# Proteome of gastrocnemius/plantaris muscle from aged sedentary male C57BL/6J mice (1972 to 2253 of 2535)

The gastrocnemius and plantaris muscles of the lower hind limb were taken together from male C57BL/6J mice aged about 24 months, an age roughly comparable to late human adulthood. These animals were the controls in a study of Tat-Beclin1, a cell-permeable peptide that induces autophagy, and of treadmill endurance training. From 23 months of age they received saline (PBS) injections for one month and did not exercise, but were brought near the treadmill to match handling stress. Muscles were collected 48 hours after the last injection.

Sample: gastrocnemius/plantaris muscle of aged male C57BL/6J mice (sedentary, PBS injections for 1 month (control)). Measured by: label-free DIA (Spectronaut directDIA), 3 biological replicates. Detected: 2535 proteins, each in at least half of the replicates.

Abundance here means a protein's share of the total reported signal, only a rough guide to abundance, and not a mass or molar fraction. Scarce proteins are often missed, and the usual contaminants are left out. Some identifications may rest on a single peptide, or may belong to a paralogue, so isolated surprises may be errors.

| rank | gene | protein | amount (ppm) | seen in |
| --- | --- | --- | --- | --- |
| 1972 | Fasn | Fatty acid synthase | 9.4 | 3/3 |
| 1973 | Cyp27a1 | Sterol 26-hydroxylase, mitochondrial | 9.4 | 3/3 |
| 1974 | Fmo1 | Flavin-containing monooxygenase 1 | 9.4 | 3/3 |
| 1975 | Clpb | Mitochondrial disaggregase | 9.4 | 3/3 |
| 1976 | Ttc38 | Tetratricopeptide repeat protein 38 | 9.4 | 3/3 |
| 1977 | Prkag3 | 5'-AMP-activated protein kinase subunit gamma-3 | 9.4 | 3/3 |
| 1978 | Arl1 | ADP-ribosylation factor-like protein 1 | 9.3 | 3/3 |
| 1979 | Mstn | Growth/differentiation factor 8 | 9.3 | 2/3 |
| 1980 | Eif4g3 | Eukaryotic translation initiation factor 4 gamma 3 | 9.3 | 3/3 |
| 1981 | Cd47 | Leukocyte surface antigen CD47 | 9.3 | 3/3 |
| 1982 | Smtn | Smoothelin | 9.3 | 2/3 |
| 1983 | Cul3 | Cullin-3 | 9.3 | 3/3 |
| 1984 | Cav2 | Caveolin-2 | 9.3 | 3/3 |
| 1985 | Ddx19a | ATP-dependent RNA helicase DDX19A | 9.3 | 3/3 |
| 1986 | Lrrc38 | Leucine-rich repeat-containing protein 38 | 9.3 | 3/3 |
| 1987 | Nos1 | Nitric oxide synthase 1 | 9.2 | 3/3 |
| 1988 | Selenof | Selenoprotein F | 9.2 | 2/3 |
| 1989 | Inppl1 | Phosphatidylinositol 3,4,5-trisphosphate 5-phosphatase 2 | 9.2 | 3/3 |
| 1990 | Arih2 | E3 ubiquitin-protein ligase ARIH2 | 9.2 | 3/3 |
| 1991 | Acad11 | Acyl-CoA dehydrogenase family member 11 | 9.2 | 3/3 |
| 1992 | Rwdd1 | RWD domain-containing protein 1 | 9.2 | 3/3 |
| 1993 | Pm20d2 | Xaa-Arg dipeptidase | 9.2 | 3/3 |
| 1994 | Parl | Presenilin-associated rhomboid-like protein, mitochondrial | 9.2 | 3/3 |
| 1995 | Stk38 | Serine/threonine-protein kinase 38 | 9.2 | 3/3 |
| 1996 | Rpl29 | Large ribosomal subunit protein eL29 | 9.2 | 2/3 |
| 1997 | Lrrc2 | Leucine-rich repeat-containing protein 2 | 9.2 | 3/3 |
| 1998 | Abcg2 | Broad substrate specificity ATP-binding cassette transporter ABCG2 | 9.1 | 3/3 |
| 1999 | Lhpp | Phospholysine phosphohistidine inorganic pyrophosphate phosphatase | 9.1 | 3/3 |
| 2000 | Gpam | Glycerol-3-phosphate acyltransferase 1, mitochondrial | 9.1 | 3/3 |
| 2001 | Atg4a | Cysteine protease ATG4A | 9.1 | 3/3 |
| 2002 | Tbc1d1 | TBC1 domain family member 1 | 9.1 | 3/3 |
| 2003 | Pip4k2b | Phosphatidylinositol 5-phosphate 4-kinase type-2 beta | 9.1 | 3/3 |
| 2004 | Ddx17 | Probable ATP-dependent RNA helicase DDX17 | 9 | 3/3 |
| 2005 | Septin9 | Septin-9 | 9 | 3/3 |
| 2006 | Caprin1 | Caprin-1 | 9 | 2/3 |
| 2007 | Itih2 | Inter-alpha-trypsin inhibitor heavy chain H2 | 9 | 3/3 |
| 2008 | Flot1 | Flotillin-1 | 9 | 3/3 |
| 2009 | Bcap29 | B-cell receptor-associated protein 29 | 9 | 3/3 |
| 2010 | Nmt1 | Glycylpeptide N-tetradecanoyltransferase 1 | 9 | 3/3 |
| 2011 | Mrpl1 | Large ribosomal subunit protein uL1m | 9 | 2/3 |
| 2012 | Slc2a1 | Solute carrier family 2, facilitated glucose transporter member 1 | 9 | 3/3 |
| 2013 | Upf1 | Regulator of nonsense transcripts 1 | 8.9 | 3/3 |
| 2014 | Ubap2l | Ubiquitin-associated protein 2-like | 8.9 | 3/3 |
| 2015 | Rdh13 | Retinol dehydrogenase 13 | 8.9 | 2/3 |
| 2016 | Ilf2 | Interleukin enhancer-binding factor 2 | 8.9 | 2/3 |
| 2017 | E0CYV9 | Uncharacterized protein C4orf54 homolog | 8.9 | 3/3 |
| 2018 | Fxn | Frataxin, mitochondrial | 8.8 | 3/3 |
| 2019 | Smim11 | Small integral membrane protein 11 | 8.8 | 3/3 |
| 2020 | Mfn2 | Mitofusin-2 | 8.8 | 3/3 |
| 2021 | Larp1 | La-related protein 1 | 8.7 | 3/3 |
| 2022 | Mylk | Myosin light chain kinase, smooth muscle | 8.7 | 3/3 |
| 2023 | Snx12 | Sorting nexin-12 | 8.6 | 3/3 |
| 2024 | St3gal6 | Type 2 lactosamine alpha-2,3-sialyltransferase | 8.6 | 3/3 |
| 2025 | Myh14 | Myosin-14 | 8.6 | 3/3 |
| 2026 | Flot2 | Flotillin-2 | 8.6 | 3/3 |
| 2027 | Tra2b | Transformer-2 protein homolog beta | 8.6 | 2/3 |
| 2028 | Maip1 | m-AAA protease-interacting protein 1, mitochondrial | 8.6 | 2/3 |
| 2029 | Ppp6c | Serine/threonine-protein phosphatase 6 catalytic subunit | 8.6 | 2/3 |
| 2030 | Emc4 | ER membrane protein complex subunit 4 | 8.6 | 2/3 |
| 2031 | Dynlrb1 | Dynein light chain roadblock-type 1 | 8.5 | 2/3 |
| 2032 | Tbca | Tubulin-specific chaperone A | 8.5 | 3/3 |
| 2033 | Bag6 | Large proline-rich protein BAG6 | 8.5 | 3/3 |
| 2034 | Ykt6 | Synaptobrevin homolog YKT6 | 8.4 | 3/3 |
| 2035 | Prkca | Protein kinase C alpha type | 8.4 | 3/3 |
| 2036 | Chordc1 | Cysteine and histidine-rich domain-containing protein 1 | 8.3 | 3/3 |
| 2037 | Cbfb | Core-binding factor subunit beta | 8.3 | 2/3 |
| 2038 | Kpna1 | Importin subunit alpha-5 | 8.3 | 3/3 |
| 2039 | Rfk | Riboflavin kinase | 8.3 | 2/3 |
| 2040 | Nif3l1 | NIF3-like protein 1 | 8.3 | 3/3 |
| 2041 | Cox8b | Cytochrome c oxidase subunit 8B, mitochondrial | 8.3 | 3/3 |
| 2042 | Thtpa | Thiamine-triphosphatase | 8.3 | 3/3 |
| 2043 | Itga1 | Integrin alpha-1 | 8.2 | 3/3 |
| 2044 | Copg1 | Coatomer subunit gamma-1 | 8.2 | 3/3 |
| 2045 | Stx4 | Syntaxin-4 | 8.2 | 3/3 |
| 2046 | P01631 | Ig kappa chain V-II region 26-10 | 8.2 | 2/3 |
| 2047 | Slc25a42 | Mitochondrial coenzyme A transporter SLC25A42 | 8.2 | 3/3 |
| 2048 | Abhd12 | Lysophosphatidylserine lipase ABHD12 | 8.2 | 3/3 |
| 2049 | Herc4 | Probable E3 ubiquitin-protein ligase HERC4 | 8.2 | 2/3 |
| 2050 | Drg2 | Developmentally-regulated GTP-binding protein 2 | 8.1 | 3/3 |
| 2051 | Mrpl53 | Large ribosomal subunit protein mL53 | 8.1 | 3/3 |
| 2052 | Actl6a | Actin-like protein 6A | 8.1 | 3/3 |
| 2053 | Ogt | UDP-N-acetylglucosamine--peptide N-acetylglucosaminyltransferase 110 kDa subunit | 8.1 | 3/3 |
| 2054 | Gorasp2 | Golgi reassembly-stacking protein 2 | 8.1 | 3/3 |
| 2055 | Zyx | Zyxin | 8.1 | 2/3 |
| 2056 | Matr3 | Matrin-3 | 8.1 | 3/3 |
| 2057 | Npc1 | NPC intracellular cholesterol transporter 1 | 8.1 | 2/3 |
| 2058 | Ptrh2 | Peptidyl-tRNA hydrolase 2, mitochondrial | 8.1 | 3/3 |
| 2059 | Dazap1 | DAZ-associated protein 1 | 8.1 | 2/3 |
| 2060 | Cirbp | Cold-inducible RNA-binding protein | 8.1 | 2/3 |
| 2061 | Arhgap1 | Rho GTPase-activating protein 1 | 8 | 2/3 |
| 2062 | Parva | Alpha-parvin | 8 | 3/3 |
| 2063 | Sec61g | Protein transport protein Sec61 subunit gamma | 8 | 3/3 |
| 2064 | Ampd3 | AMP deaminase 3 | 8 | 2/3 |
| 2065 | Hspbp1 | Hsp70-binding protein 1 | 8 | 3/3 |
| 2066 | Wnk1 | Serine/threonine-protein kinase WNK1 | 8 | 3/3 |
| 2067 | Mrpl34 | Large ribosomal subunit protein bL34m | 8 | 3/3 |
| 2068 | Coro1a | Coronin-1A | 8 | 3/3 |
| 2069 | Dtd2 | D-aminoacyl-tRNA deacylase 2 | 7.9 | 2/3 |
| 2070 | Cisd3 | CDGSH iron-sulfur domain-containing protein 3, mitochondrial | 7.9 | 3/3 |
| 2071 | Ssr3 | Translocon-associated protein subunit gamma | 7.9 | 3/3 |
| 2072 | Afdn | Afadin | 7.8 | 2/3 |
| 2073 | Nap1l1 | Nucleosome assembly protein 1-like 1 | 7.8 | 3/3 |
| 2074 | Ntmt1 | N-terminal Xaa-Pro-Lys N-methyltransferase 1 | 7.8 | 3/3 |
| 2075 | Bnip3 | BCL2/adenovirus E1B 19 kDa protein-interacting protein 3 | 7.8 | 3/3 |
| 2076 | Smyd5 | Protein-lysine N-trimethyltransferase SMYD5 | 7.8 | 3/3 |
| 2077 | Mlf2 | Myeloid leukemia factor 2 | 7.8 | 3/3 |
| 2078 | Gda | Guanine deaminase | 7.7 | 3/3 |
| 2079 | Mapre2 | Microtubule-associated protein RP/EB family member 2 | 7.7 | 2/3 |
| 2080 | Sh3bgrl3 | SH3 domain-binding glutamic acid-rich-like protein 3 | 7.7 | 2/3 |
| 2081 | Nmnat3 | Nicotinamide/nicotinic acid mononucleotide adenylyltransferase 3 | 7.7 | 3/3 |
| 2082 | Txn2 | Thioredoxin, mitochondrial | 7.7 | 3/3 |
| 2083 | Osbpl9 | Oxysterol-binding protein-related protein 9 | 7.7 | 2/3 |
| 2084 | Nhlrc2 | NHL repeat-containing protein 2 | 7.7 | 2/3 |
| 2085 | Mfsd3 | Major facilitator superfamily domain-containing protein 3 | 7.6 | 2/3 |
| 2086 | Api5 | Apoptosis inhibitor 5 | 7.6 | 3/3 |
| 2087 | Itih5 | Inter-alpha-trypsin inhibitor heavy chain H5 | 7.6 | 3/3 |
| 2088 | Tmed4 | Transmembrane emp24 domain-containing protein 4 | 7.6 | 3/3 |
| 2089 | Afm | Afamin | 7.6 | 2/3 |
| 2090 | Gmps | GMP synthase [glutamine-hydrolyzing] | 7.5 | 3/3 |
| 2091 | Ubxn6 | UBX domain-containing protein 6 | 7.5 | 3/3 |
| 2092 | Map2k3 | Dual specificity mitogen-activated protein kinase kinase 3 | 7.5 | 3/3 |
| 2093 | Mrps17 | Small ribosomal subunit protein uS17m | 7.5 | 3/3 |
| 2094 | P01654 | Ig kappa chain V-III region PC 2880/PC 1229 | 7.5 | 2/3 |
| 2095 | Armc1 | Armadillo repeat-containing protein 1 | 7.4 | 2/3 |
| 2096 | Flii | Protein flightless-1 homolog | 7.4 | 3/3 |
| 2097 | Dnajb12 | DnaJ homolog subfamily B member 12 | 7.4 | 3/3 |
| 2098 | Fmo2 | Dimethylaniline monooxygenase [N-oxide-forming] 2 | 7.4 | 3/3 |
| 2099 | Isoc2a | Isochorismatase domain-containing protein 2A | 7.4 | 3/3 |
| 2100 | Npl | N-acetylneuraminate lyase | 7.4 | 3/3 |
| 2101 | Pgm2l1 | Glucose 1,6-bisphosphate synthase | 7.4 | 2/3 |
| 2102 | Rangap1 | Ran GTPase-activating protein 1 | 7.4 | 3/3 |
| 2103 | Enpp4 | Bis(5'-adenosyl)-triphosphatase enpp4 | 7.4 | 3/3 |
| 2104 | Ube2g1 | Ubiquitin-conjugating enzyme E2 G1 | 7.4 | 2/3 |
| 2105 | Neu2 | Sialidase-2 | 7.4 | 3/3 |
| 2106 | Carm1 | Histone-arginine methyltransferase CARM1 | 7.4 | 3/3 |
| 2107 | Trim28 | Transcription intermediary factor 1-beta | 7.3 | 3/3 |
| 2108 | Ccdc47 | PAT complex subunit CCDC47 | 7.3 | 3/3 |
| 2109 | Bcs1l | Mitochondrial chaperone BCS1 | 7.3 | 3/3 |
| 2110 | Hccs | Holocytochrome c-type synthase | 7.3 | 3/3 |
| 2111 | Ndufaf5 | Arginine-hydroxylase NDUFAF5, mitochondrial | 7.3 | 2/3 |
| 2112 | Rragd/Rragc | Ras-related GTP-binding protein D | 7.3 | 3/3 |
| 2113 | Clic5 | Chloride intracellular channel protein 5 | 7.3 | 2/3 |
| 2114 | Naalad2 | N-acetylated-alpha-linked acidic dipeptidase 2 | 7.3 | 2/3 |
| 2115 | Szrd1 | SUZ RNA-binding domain-containing | 7.2 | 2/3 |
| 2116 | Aldh3a2 | Aldehyde dehydrogenase family 3 member A2 | 7.2 | 3/3 |
| 2117 | Atxn10 | Ataxin-10 | 7.2 | 2/3 |
| 2118 | Pex14 | Peroxisomal membrane protein PEX14 | 7.1 | 3/3 |
| 2119 | Tmed2 | Transmembrane emp24 domain-containing protein 2 | 7.1 | 3/3 |
| 2120 | Nherf2 | Na(+)/H(+) exchange regulatory cofactor NHE-RF2 | 7.1 | 3/3 |
| 2121 | Fam234a | Protein FAM234A | 7.1 | 3/3 |
| 2122 | Mrpl49 | Large ribosomal subunit protein mL49 | 7.1 | 3/3 |
| 2123 | Gnpat | Dihydroxyacetone phosphate acyltransferase | 7.1 | 3/3 |
| 2124 | Fyco1 | FYVE and coiled-coil domain-containing protein 1 | 7.1 | 3/3 |
| 2125 | Tceal5 | Transcription elongation factor A protein-like 5 | 7 | 3/3 |
| 2126 | Usp24 | Ubiquitin carboxyl-terminal hydrolase 24 | 7 | 3/3 |
| 2127 | Map7 | Ensconsin | 7 | 2/3 |
| 2128 | Klc2 | Kinesin light chain 2 | 7 | 3/3 |
| 2129 | Tsnax | Translin-associated protein X | 7 | 3/3 |
| 2130 | Ca14 | Carbonic anhydrase 14 | 7 | 2/3 |
| 2131 | Ppic | Peptidyl-prolyl cis-trans isomerase C | 6.9 | 3/3 |
| 2132 | Sgta | Small glutamine-rich tetratricopeptide repeat-containing protein alpha | 6.9 | 3/3 |
| 2133 | Abraxas2 | BRISC complex subunit Abraxas 2 | 6.9 | 3/3 |
| 2134 | Copz1 | Coatomer subunit zeta-1 | 6.9 | 3/3 |
| 2135 | Nrbp1 | Nuclear receptor-binding protein | 6.9 | 3/3 |
| 2136 | Ccdc124 | Coiled-coil domain-containing protein 124 | 6.9 | 3/3 |
| 2137 | Igf2r | Cation-independent mannose-6-phosphate receptor | 6.8 | 2/3 |
| 2138 | Rap2c | Ras-related protein Rap-2c | 6.8 | 3/3 |
| 2139 | Mob4 | MOB-like protein phocein | 6.8 | 2/3 |
| 2140 | Plxdc2 | Plexin domain-containing protein 2 | 6.8 | 3/3 |
| 2141 | Dtd1 | D-aminoacyl-tRNA deacylase 1 | 6.8 | 3/3 |
| 2142 | Puf60 | Poly(U)-binding-splicing factor PUF60 | 6.8 | 2/3 |
| 2143 | Lpp | Lipoma-preferred partner homolog | 6.8 | 2/3 |
| 2144 | Cnbp | CCHC-type zinc finger nucleic acid binding protein | 6.8 | 3/3 |
| 2145 | Cab39l | Calcium-binding protein 39-like | 6.8 | 3/3 |
| 2146 | Srp68 | Signal recognition particle subunit SRP68 | 6.7 | 2/3 |
| 2147 | Serpind1 | Heparin cofactor 2 | 6.7 | 3/3 |
| 2148 | P04945 | Ig kappa chain V-VI region NQ2-6.1 | 6.7 | 2/3 |
| 2149 | Sec13 | Protein SEC13 homolog | 6.7 | 2/3 |
| 2150 | U2af2 | Splicing factor U2AF 65 kDa subunit | 6.7 | 2/3 |
| 2151 | Clptm1 | Putative lipid scramblase CLPTM1 | 6.7 | 3/3 |
| 2152 | Ate1 | Arginyl-tRNA--protein transferase 1 | 6.7 | 3/3 |
| 2153 | Mrpl19 | Large ribosomal subunit protein bL19m | 6.7 | 3/3 |
| 2154 | Hexb | Beta-hexosaminidase subunit beta | 6.7 | 2/3 |
| 2155 | Cfi | Complement factor I | 6.7 | 3/3 |
| 2156 | Spag7 | Sperm-associated antigen 7 | 6.6 | 3/3 |
| 2157 | Dhx9 | ATP-dependent RNA helicase A | 6.6 | 3/3 |
| 2158 | Higd1a | HIG1 domain family member 1A, mitochondrial | 6.6 | 3/3 |
| 2159 | Drg1 | Developmentally-regulated GTP-binding protein 1 | 6.6 | 3/3 |
| 2160 | Gmppa | Mannose-1-phosphate guanylyltransferase regulatory subunit alpha | 6.6 | 3/3 |
| 2161 | Xirp2 | Xin actin-binding repeat-containing protein 2 | 6.6 | 3/3 |
| 2162 | Inpp5a | Inositol polyphosphate-5-phosphatase A | 6.6 | 2/3 |
| 2163 | Slc3a2 | Amino acid transporter heavy chain SLC3A2 | 6.5 | 2/3 |
| 2164 | Pgm3 | Phosphoacetylglucosamine mutase | 6.5 | 3/3 |
| 2165 | Dpp7 | Dipeptidyl peptidase 2 | 6.5 | 3/3 |
| 2166 | Pcolce | Procollagen C-endopeptidase enhancer 1 | 6.5 | 3/3 |
| 2167 | Igbp1 | Immunoglobulin-binding protein 1 | 6.5 | 3/3 |
| 2168 | Atp6v0d1 | V-type proton ATPase subunit d 1 | 6.5 | 3/3 |
| 2169 | Bola2 | BolA-like protein 2 | 6.5 | 3/3 |
| 2170 | Usp13 | Ubiquitin carboxyl-terminal hydrolase 13 | 6.4 | 2/3 |
| 2171 | Wnt9b | Protein Wnt-9b | 6.4 | 2/3 |
| 2172 | RTRAF | RNA transcription, translation and transport factor protein | 6.4 | 3/3 |
| 2173 | Csnk1a1 | Casein kinase I isoform alpha | 6.4 | 3/3 |
| 2174 | Atp6v1h | V-type proton ATPase subunit H | 6.4 | 3/3 |
| 2175 | Dlg1 | Disks large homolog 1 | 6.4 | 2/3 |
| 2176 | Ap1g1 | AP-1 complex subunit gamma-1 | 6.4 | 2/3 |
| 2177 | Vasp | Vasodilator-stimulated phosphoprotein | 6.4 | 3/3 |
| 2178 | Fmo5 | Flavin-containing monooxygenase 5 | 6.4 | 3/3 |
| 2179 | Acy1 | Aminoacylase-1 | 6.4 | 3/3 |
| 2180 | Ndufaf1 | Complex I intermediate-associated protein 30, mitochondrial | 6.3 | 2/3 |
| 2181 | Spart | Spartin | 6.3 | 2/3 |
| 2182 | Akt2 | RAC-beta serine/threonine-protein kinase | 6.3 | 3/3 |
| 2183 | Dnajb6 | DnaJ homolog subfamily B member 6 | 6.3 | 3/3 |
| 2184 | Mrps30 | Large ribosomal subunit protein mL65 | 6.3 | 3/3 |
| 2185 | Pex11b | Peroxisomal membrane protein 11B | 6.3 | 3/3 |
| 2186 | Dpp9 | Dipeptidyl peptidase 9 | 6.3 | 3/3 |
| 2187 | Snap23 | Synaptosomal-associated protein 23 | 6.3 | 2/3 |
| 2188 | Lgals3 | Galectin-3 | 6.3 | 2/3 |
| 2189 | Fbxo6 | F-box only protein 6 | 6.2 | 3/3 |
| 2190 | Macroh2a2 | Core histone macro-H2A.2 | 6.2 | 2/3 |
| 2191 | Mrps35 | Small ribosomal subunit protein mS35 | 6.1 | 2/3 |
| 2192 | Rab35 | Ras-related protein Rab-35 | 6.1 | 3/3 |
| 2193 | Rhog | Rho-related GTP-binding protein RhoG | 6.1 | 2/3 |
| 2194 | Nucks1 | Nuclear ubiquitous casein and cyclin-dependent kinase substrate 1 | 6.1 | 2/3 |
| 2195 | Stradb | STE20-related kinase adapter protein beta | 6 | 3/3 |
| 2196 | C4b | Complement C4-B | 6 | 3/3 |
| 2197 | Rsl1d1 | Ribosomal L1 domain-containing protein 1 | 6 | 2/3 |
| 2198 | Rhob | Rho-related GTP-binding protein RhoB | 6 | 2/3 |
| 2199 | Micu3 | Calcium uptake protein 3, mitochondrial | 6 | 3/3 |
| 2200 | Poldip2 | Polymerase delta-interacting protein 2 | 6 | 2/3 |
| 2201 | Tgfb1i1 | Transforming growth factor beta-1-induced transcript 1 protein | 6 | 3/3 |
| 2202 | Wdr77 | Methylosome protein WDR77 | 5.9 | 3/3 |
| 2203 | Arcn1 | Coatomer subunit delta | 5.9 | 3/3 |
| 2204 | Aebp1 | Adipocyte enhancer-binding protein 1 | 5.9 | 3/3 |
| 2205 | Cbx3 | Chromobox protein homolog 3 | 5.8 | 2/3 |
| 2206 | Pla2g12a | Group XIIA secretory phospholipase A2 | 5.8 | 2/3 |
| 2207 | Sco1 | Protein SCO1 homolog, mitochondrial | 5.8 | 2/3 |
| 2208 | Lpin1 | Phosphatidate phosphatase LPIN1 | 5.8 | 3/3 |
| 2209 | Ak4 | Adenylate kinase 4, mitochondrial | 5.8 | 2/3 |
| 2210 | Pir | Pirin | 5.8 | 3/3 |
| 2211 | Ppp1r2 | Protein phosphatase inhibitor 2 | 5.8 | 3/3 |
| 2212 | Phf20l1 | PHD finger protein 20-like protein 1 | 5.8 | 2/3 |
| 2213 | Pam16 | Mitochondrial import inner membrane translocase subunit TIM16 | 5.8 | 2/3 |
| 2214 | Hnrnpab | Heterogeneous nuclear ribonucleoprotein A/B | 5.7 | 3/3 |
| 2215 | Ubqln1 | Ubiquilin-1 | 5.7 | 3/3 |
| 2216 | Chpt1 | Cholinephosphotransferase 1 | 5.7 | 2/3 |
| 2217 | Ostc | Oligosaccharyltransferase complex subunit OSTC | 5.7 | 3/3 |
| 2218 | Gcat | 2-amino-3-ketobutyrate coenzyme A ligase, mitochondrial | 5.7 | 2/3 |
| 2219 | Ei24 | Etoposide-induced protein 2.4 | 5.7 | 2/3 |
| 2220 | Card19 | Caspase recruitment domain-containing protein 19 | 5.7 | 3/3 |
| 2221 | Kdm1a | Lysine-specific histone demethylase 1A | 5.7 | 3/3 |
| 2222 | Abcd3 | ATP-binding cassette sub-family D member 3 | 5.7 | 3/3 |
| 2223 | Ndufab1 | Acyl carrier protein, mitochondrial | 5.7 | 2/3 |
| 2224 | Fam98b | Protein FAM98B | 5.6 | 3/3 |
| 2225 | Bag2 | BAG family molecular chaperone regulator 2 | 5.6 | 2/3 |
| 2226 | Eepd1 | Endonuclease/exonuclease/phosphatase family domain-containing protein 1 | 5.6 | 2/3 |
| 2227 | Rab3a | Ras-related protein Rab-3A | 5.6 | 2/3 |
| 2228 | Nt5c | 5'(3')-deoxyribonucleotidase, cytosolic type | 5.6 | 3/3 |
| 2229 | Nck1 | SH2/SH3 adapter protein Nck1 | 5.5 | 2/3 |
| 2230 | Ptrhd1 | Putative peptidyl-tRNA hydrolase PTRHD1 | 5.5 | 3/3 |
| 2231 | Nup93 | Nuclear pore complex protein Nup93 | 5.5 | 3/3 |
| 2232 | Lcp1 | Plastin-2 | 5.5 | 3/3 |
| 2233 | Slc35b1 | Solute carrier family 35 member B1 | 5.5 | 3/3 |
| 2234 | Atpaf1 | ATP synthase mitochondrial F1 complex assembly factor 1 | 5.5 | 3/3 |
| 2235 | G6pdx | Glucose-6-phosphate 1-dehydrogenase X | 5.5 | 3/3 |
| 2236 | Dcaf6 | DDB1- and CUL4-associated factor 6 | 5.5 | 3/3 |
| 2237 | Nde1 | Nuclear distribution protein nudE homolog 1 | 5.5 | 3/3 |
| 2238 | Prss23 | Serine protease 23 | 5.5 | 2/3 |
| 2239 | Xpo1 | Exportin-1 | 5.5 | 3/3 |
| 2240 | Sars2 | Serine--tRNA ligase, mitochondrial | 5.4 | 2/3 |
| 2241 | Atp2b4 | Plasma membrane calcium-transporting ATPase 4 | 5.4 | 2/3 |
| 2242 | Hnrnph2 | Heterogeneous nuclear ribonucleoprotein H2 | 5.4 | 3/3 |
| 2243 | Hk1 | Hexokinase-1 | 5.4 | 3/3 |
| 2244 | Gaa | Lysosomal alpha-glucosidase | 5.4 | 3/3 |
| 2245 | Gnl1 | Guanine nucleotide-binding protein-like 1 | 5.4 | 3/3 |
| 2246 | Atp5mc2/Atp5mc3/Atp5mc1 | ATP synthase F(0) complex subunit C2, mitochondrial | 5.4 | 3/3 |
| 2247 | Xpo7 | Exportin-7 | 5.4 | 3/3 |
| 2248 | Egfr | Epidermal growth factor receptor | 5.4 | 2/3 |
| 2249 | Alg3 | Dol-P-Man:Man(5)GlcNAc(2)-PP-Dol alpha-1,3-mannosyltransferase | 5.3 | 3/3 |
| 2250 | Ppt1 | Palmitoyl-protein thioesterase 1 | 5.3 | 3/3 |
| 2251 | Ccn1 | CCN family member 1 | 5.3 | 2/3 |
| 2252 | Rap1b | Ras-related protein Rap-1b | 5.3 | 2/3 |
| 2253 | Deptor | DEP domain-containing mTOR-interacting protein | 5.2 | 3/3 |